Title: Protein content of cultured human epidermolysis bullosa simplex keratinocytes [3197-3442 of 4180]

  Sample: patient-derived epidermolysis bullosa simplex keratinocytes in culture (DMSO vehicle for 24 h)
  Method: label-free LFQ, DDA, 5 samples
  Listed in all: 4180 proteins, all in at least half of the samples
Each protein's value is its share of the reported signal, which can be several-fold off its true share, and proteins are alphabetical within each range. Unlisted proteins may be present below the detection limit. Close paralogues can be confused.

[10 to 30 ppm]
gene_name	description
ABT1	Activator of basal transcription 1
AK6	Adenylate kinase isoenzyme 6
AKAP13	A-kinase anchor protein 13
AKAP8	A-kinase anchor protein 8
ANAPC1	Anaphase-promoting complex subunit 1
ANAPC2	Anaphase-promoting complex subunit 2
ANKZF1	tRNA endonuclease ANKZF1
ANO6	Anoctamin-6
AP1S1	AP-1 complex subunit sigma-1A
AP2S1	AP-2 complex subunit sigma
APIP	Methylthioribulose-1-phosphate dehydratase
ARFGEF1	Brefeldin A-inhibited guanine nucleotide-exchange protein 1
ARHGAP18	Rho GTPase-activating protein 18
ASDURF	ASNSD1 upstream open reading frame protein
ATG4B	Cysteine protease ATG4B
AURKB	Aurora kinase B
B4GALT1	Beta-1,4-galactosyltransferase 1
BCL2L13	Bcl-2-like protein 13
BDH2	Dehydrogenase/reductase SDR family member 6
BRD2	Bromodomain-containing protein 2
BRD3	Bromodomain-containing protein 3
C2orf49	Ashwin
C8orf33	UPF0488 protein C8orf33
CASP7	Caspase-7
CCDC137	Coiled-coil domain-containing protein 137
CCNB1	G2/mitotic-specific cyclin-B1
CDK12	Cyclin-dependent kinase 12
CENPH	Centromere protein H
CEP170B	Centrosomal protein of 170 kDa protein B
CEP85	Centrosomal protein of 85 kDa
CEPT1	Choline/ethanolaminephosphotransferase 1
CHAMP1	Chromosome alignment-maintaining phosphoprotein 1
CHCHD4	Mitochondrial intermembrane space import and assembly protein 40
CHLSN	Protein cholesin
CHMP2A	Charged multivesicular body protein 2a
CHMP7	Charged multivesicular body protein 7
CIRBP	Cold-inducible RNA-binding protein
CLASP2	CLIP-associating protein 2
COBLL1	Cordon-bleu protein-like 1
COL4A2	Collagen alpha-2(IV) chain
COMMD2	COMM domain-containing protein 2
CORO1A	Coronin-1A
CPD	Carboxypeptidase D
CRAT	Carnitine O-acetyltransferase
CTSL	Procathepsin L
DDX10	Probable ATP-dependent RNA helicase DDX10
DIAPH2	Protein diaphanous homolog 2
DIS3L2	DIS3-like exonuclease 2
DLG5	Disks large homolog 5
DMAC1	Distal membrane-arm assembly complex protein 1
DPF2	Zinc finger protein ubi-d4
EHBP1L1	EH domain-binding protein 1-like protein 1
ERI1	3'-5' exoribonuclease 1
ERI3	ERI1 exoribonuclease 3
EXOC6B	Exocyst complex component 6B
FXN	Frataxin, mitochondrial
GABPA	GA-binding protein alpha chain
GALK2	N-acetylgalactosamine kinase
GALNT7	N-acetylgalactosaminyltransferase 7
GATAD2A	Transcriptional repressor p66-alpha
GATD1	Glutamine amidotransferase-like class 1 domain-containing protein 1
GCA	Grancalcin
GGPS1	Geranylgeranyl pyrophosphate synthase
GINS4	DNA replication complex GINS protein SLD5
GLTP	Glycolipid transfer protein
GNAI1	Guanine nucleotide-binding protein G(i) subunit alpha-1
GOPC	Golgi-associated PDZ and coiled-coil motif-containing protein
GOSR2	Golgi SNAP receptor complex member 2
GPN1	GPN-loop GTPase 1
GPX8	Probable glutathione peroxidase 8
GRIPAP1	GRIP1-associated protein 1
GRK2	Beta-adrenergic receptor kinase 1
GSDMD	Gasdermin-D
HAUS6	HAUS augmin-like complex subunit 6
HDDC2	5'-deoxynucleotidase HDDC2
HIP1	Huntingtin-interacting protein 1
HMGN1	Non-histone chromosomal protein HMG-14
HTRA2	Serine protease HTRA2, mitochondrial
ICE1	Little elongation complex subunit 1
IKBKG	NF-kappa-B essential modulator
INIP	SOSS complex subunit C
INTS1	Integrator complex subunit 1
INTS9	Integrator complex subunit 9
IQGAP3	Ras GTPase-activating-like protein IQGAP3
IRF2BPL	Probable E3 ubiquitin-protein ligase IRF2BPL
JUNB	Transcription factor JunB
KANK1	KN motif and ankyrin repeat domain-containing protein 1
KIAA1671	Uncharacterized protein KIAA1671
KIF4A/KIF4B	Chromosome-associated kinesin KIF4A
KRR1	KRR1 small subunit processome component homolog
LAMTOR2	Ragulator complex protein LAMTOR2
LIG3	DNA ligase 3
LRRFIP2	Leucine-rich repeat flightless-interacting protein 2
LRWD1	Leucine-rich repeat and WD repeat-containing protein 1
LYPLAL1	Lysophospholipase-like protein 1
MAP4K5	Mitogen-activated protein kinase kinase kinase kinase 5
MAPKAPK2	MAP kinase-activated protein kinase 2
MAPRE2	Microtubule-associated protein RP/EB family member 2
MCCC1	Methylcrotonoyl-CoA carboxylase subunit alpha, mitochondrial
MED1	Mediator of RNA polymerase II transcription subunit 1
MED17	Mediator of RNA polymerase II transcription subunit 17
MED27	Mediator of RNA polymerase II transcription subunit 27
MGAT2	Alpha-1,6-mannosyl-glycoprotein 2-beta-N-acetylglucosaminyltransferase
MIA2/CTAGE1	Melanoma inhibitory activity protein 2
MLF2	Myeloid leukemia factor 2
MRC2	C-type mannose receptor 2
MRPL16	Large ribosomal subunit protein uL16m
MRPL17	Large ribosomal subunit protein bL17m
MRPL18	Large ribosomal subunit protein uL18m
MRPL28	Large ribosomal subunit protein bL28m
MRPL30	Large ribosomal subunit protein uL30m
MRPL40	Large ribosomal subunit protein mL40
MRPS12	Small ribosomal subunit protein uS12m
MRPS15	Small ribosomal subunit protein uS15m
MTM1	Myotubularin
N4BP1	NEDD4-binding protein 1
NAGA	Alpha-N-acetylgalactosaminidase
NARS2	Asparaginyl-tRNA synthetase
NCDN	Neurochondrin
NDUFA7	NADH dehydrogenase [ubiquinone] 1 alpha subcomplex subunit 7
NDUFAF4	NADH dehydrogenase [ubiquinone] 1 alpha subcomplex assembly factor 4
NDUFB6	NADH dehydrogenase [ubiquinone] 1 beta subcomplex subunit 6
NELFA	Negative elongation factor A
NFU1	NFU1 iron-sulfur cluster scaffold homolog, mitochondrial
NFYC	Nuclear transcription factor Y subunit gamma
NHEJ1	Non-homologous end-joining factor 1
NIPBL	Nipped-B-like protein
NSA2	Ribosome biogenesis protein NSA2 homolog
ORC4	Origin recognition complex subunit 4
OSBPL10	Oxysterol-binding protein-related protein 10
PACS1	Phosphofurin acidic cluster sorting protein 1
PARP4	Protein mono-ADP-ribosyltransferase PARP4
PDE12	2',5'-phosphodiesterase 12
PDE6D	Retinal rod rhodopsin-sensitive cGMP 3',5'-cyclic phosphodiesterase subunit delta
PDS5B	Sister chromatid cohesion protein PDS5 homolog B
PEPD	Xaa-Pro dipeptidase
PIK3C3	Phosphatidylinositol 3-kinase catalytic subunit type 3
PIP4K2B	Phosphatidylinositol 5-phosphate 4-kinase type-2 beta
PLAUR	Urokinase plasminogen activator surface receptor
PLEKHA5	Pleckstrin homology domain-containing family A member 5
PLGRKT	Plasminogen receptor (KT)
PNO1	RNA-binding protein PNO1
POGZ	Pogo transposable element with ZNF domain
POLA2	DNA polymerase alpha subunit B
POLR1A	DNA-directed RNA polymerase I subunit RPA1
POLR2G	DNA-directed RNA polymerase II subunit RPB7
POP7	Ribonuclease P protein subunit p20
PPIL4	Peptidyl-prolyl cis-trans isomerase-like 4
PPIP5K2	Inositol hexakisphosphate and diphosphoinositol-pentakisphosphate kinase 2
PPP1R9B	Neurabin-2
PRCC	Proline-rich protein PRCC
PREB	Guanine nucleotide-exchange factor SEC12
PRXL2A	Peroxiredoxin-like 2A
PTK2B	Protein-tyrosine kinase 2-beta
PTRHD1	Putative peptidyl-tRNA hydrolase PTRHD1
RAB13	Ras-related protein Rab-13
RAB38	Ras-related protein Rab-38
RAB3D	Ras-related protein Rab-3D
RACGAP1	Rac GTPase-activating protein 1
RAP1A	Ras-related protein Rap-1A
RBM7	RNA-binding protein 7
RBP1	Retinol-binding protein 1
RER1	Protein RER1
RGS10	Regulator of G-protein signaling 10
RILPL1	RILP-like protein 1
RIMOC1	RAB7A-interacting MON1-CCZ1 complex subunit 1
RNF25	E3 ubiquitin-protein ligase RNF25
RRP15	RRP15-like protein
RSRC2	Arginine/serine-rich coiled-coil protein 2
RTF2	Replication termination factor 2
S100A9	Protein S100-A9
SAAL1	Protein SAAL1
SACM1L	Phosphatidylinositol-3-phosphatase SAC1
SCOC	Short coiled-coil protein
SCRN2	Secernin-2
SELENOF	Selenoprotein F
SENP3	Sentrin-specific protease 3
SERPINB3	Serpin B3
SH2D2A	SH2 domain-containing protein 2A
SH2D5	SH2 domain-containing protein 5
SLC25A4	ADP/ATP translocase 1
SLC9A1	Sodium/hydrogen exchanger 1
SLFN11	Schlafen family member 11
SMAP1	Stromal membrane-associated protein 1
SMARCD1	SWI/SNF-related matrix-associated actin-dependent regulator of chromatin subfamily D member 1
SMG1	Serine/threonine-protein kinase SMG1
SMN1	Survival motor neuron protein
SNX4	Sorting nexin-4
SP1	Transcription factor Sp1
SPAG7	Sperm-associated antigen 7
SPC25	Kinetochore protein Spc25
SPINT2	Kunitz-type protease inhibitor 2
SQLE	Squalene monooxygenase
STT3B	Dolichyl-diphosphooligosaccharide--protein glycosyltransferase subunit STT3B
STX12	Syntaxin-12
SUN2	SUN domain-containing protein 2
SYNPO	Synaptopodin
TASOR	Protein TASOR
TBCC	Tubulin-specific chaperone C
TDRD7	Tudor domain-containing protein 7
TFCP2	Alpha-globin transcription factor CP2
THUMPD3	tRNA (guanine(6)-N(2))-methyltransferase THUMP3
TIA1	Cytotoxic granule associated RNA binding protein TIA1
TMED3	Transmembrane emp24 domain-containing protein 3
TMED4	Transmembrane emp24 domain-containing protein 4
TMED5	Transmembrane emp24 domain-containing protein 5
TMEM87A	Transmembrane protein 87A
TOM1L1	TOM1-like protein 1
TOR4A	Torsin-4A
TP53RK	EKC/KEOPS complex subunit TP53RK
TRAPPC1	Trafficking protein particle complex subunit 1
TRIM56	E3 ubiquitin-protein ligase TRIM56
TRIOBP	TRIO and F-actin-binding protein
TSC22D2	TSC22 domain family protein 2
TSSC4	U5 small nuclear ribonucleoprotein TSSC4
TTC9C	Tetratricopeptide repeat protein 9C
TXNL4A	Thioredoxin-like protein 4A
TXNRD2	Thioredoxin reductase 2, mitochondrial
TYMS	Thymidylate synthase
UBAP1	Ubiquitin-associated protein 1
UBE2E2/UBE2E3	Ubiquitin-conjugating enzyme E2 E2
UBE2L6	Ubiquitin/ISG15-conjugating enzyme E2 L6
UBE3C	Ubiquitin-protein ligase E3C
UBE4B	Ubiquitin conjugation factor E4 B
UBQLN4	Ubiquilin-4
UBR7	Putative E3 ubiquitin-protein ligase UBR7
UBXN6	UBX domain-containing protein 6
UFC1	Ubiquitin-fold modifier-conjugating enzyme 1
URI1	Unconventional prefoldin RPB5 interactor 1
USP8	Ubiquitin carboxyl-terminal hydrolase 8
UTP20	Small subunit processome component 20 homolog
UTP6	U3 small nucleolar RNA-associated protein 6 homolog
VPS13C	Intermembrane lipid transfer protein VPS13C
VPS33A	Vacuolar protein sorting-associated protein 33A
VPS33B	Vacuolar protein sorting-associated protein 33B
VPS36	Vacuolar protein-sorting-associated protein 36
VPS51	Vacuolar protein sorting-associated protein 51 homolog
VWA8	von Willebrand factor A domain-containing protein 8
WDR4	tRNA (guanine-N(7)-)-methyltransferase non-catalytic subunit WDR4
WDR74	WD repeat-containing protein 74
YIF1A	Protein YIF1A
YIPF5	Protein YIPF5
YTHDF1	YTH domain-containing family protein 1
ZC3HAV1L	Zinc finger CCCH-type antiviral protein 1-like
ZFP36L1	mRNA decay activator protein ZFP36L1
ZNF330	Zinc finger protein 330